== Staphylococcus aureus NWMN_2371 Alkyl hydroperoxide reductase AhpD [A0A0H3KIR5] ==

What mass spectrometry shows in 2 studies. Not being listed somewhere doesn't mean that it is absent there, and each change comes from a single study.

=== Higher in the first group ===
- nanopillar surface NW-850-5 vs smooth titanium control surface [Staphylococcus aureus Newman cells recovered from titanium discs after 24 h]: 1.5× (n=3)
- crizotinib (0.5x MIC, 1 h) vs untreated [S. aureus Newman cultured in TSB]: 3.3× (n=3)
- crizotinib (0.5x MIC, 2 h) vs untreated [S. aureus Newman cultured in TSB]: 3.3× (n=3)